# Homo sapiens H3F3B, Histone H3

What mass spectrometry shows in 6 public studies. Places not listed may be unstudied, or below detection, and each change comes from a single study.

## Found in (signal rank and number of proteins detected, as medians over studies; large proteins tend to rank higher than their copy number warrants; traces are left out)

retina [#27 of 2100 (1 study)]

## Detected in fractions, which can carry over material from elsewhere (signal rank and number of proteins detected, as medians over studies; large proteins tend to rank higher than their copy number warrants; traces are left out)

HCT116 cells, extracellular vesicles [#5 of 630 (1 study)]
retina, extracellular vesicles [#61 of 1300 (1 study)]
UL3 cells, acid-soluble proteins [#55 of 340 (1 study)]

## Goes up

day 9 of differentiation vs day 0 iPSCs [human Ff-I01 iPSCs differentiated into hepatocyte-like cells in 2D culture]: 1.7-fold (n=3)
day 11 of differentiation vs day 0 iPSCs [human Ff-I01 iPSCs differentiated into hepatocyte-like cells in 2D culture]: 1.8-fold (n=3)
day 21 of differentiation vs day 0 iPSCs [human Ff-I01 iPSCs differentiated into hepatocyte-like cells in 2D culture]: 1.9-fold (n=3)

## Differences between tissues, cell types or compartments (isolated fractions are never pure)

nucleus vs cytosol, resting cells [Homo sapiens CD4+ T cells]: 44-fold higher (n=3)

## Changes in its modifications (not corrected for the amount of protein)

S29 phosphorylation (K7EK07): SCF (8 min) vs untreated [human skin-derived mast cells cultured from skin]: quantified only in SCF 8 min (n=3)
S29 phosphorylation (K7EK07): SCF (8 min) vs untreated [human skin-derived mast cells cultured from foreskin tissue]: quantified only in SCF 8 min (n=3)